At4g05400 – At4g05400, Arabidopsis thaliana

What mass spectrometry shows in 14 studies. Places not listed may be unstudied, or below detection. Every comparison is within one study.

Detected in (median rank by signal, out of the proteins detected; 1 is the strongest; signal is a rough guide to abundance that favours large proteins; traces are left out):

• mature pollen	rank 680 of 3700 (1 study)
• seedling	rank 2100 of 4900 (6 studies, 670 to 3100)
• whole plant	rank 2200 of 4900 (3 studies, 1600 to 2600)
• root	rank 3100 of 5700 (2 studies, 3000 to 3200)

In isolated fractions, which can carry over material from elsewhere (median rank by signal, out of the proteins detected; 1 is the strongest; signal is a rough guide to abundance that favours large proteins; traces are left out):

• seed, monosomes	rank 760 of 6300 (1 study)

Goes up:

• imbibed (48 h) vs after-ripened seeds, monosomal fraction, in seeds of Arabidopsis thaliana accession Col-0: 3.5× (n=3)
• carbon starvation vs control with carbon, in atg8 nine-gene mutant, in Arabidopsis thaliana plants: 1.8× (n=4)

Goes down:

• Cvi-0 vs Col-0, imbibed seeds, monosomal fraction, in seeds of Arabidopsis thaliana accession Cvi-0 vs seeds of Arabidopsis thaliana accession Col-0: 4.3× (n=3)
• 150 mM NaCl for 2 days vs untreated, in Col-0, in seedlings of Arabidopsis thaliana Col-0: 2.1× (n=3)

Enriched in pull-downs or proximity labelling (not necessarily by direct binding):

• mtIF3-HA pull-down vs wild-type control pull-down, in anti-HA pull-downs from mitochondria purified from Arabidopsis thaliana: 12× (n=2)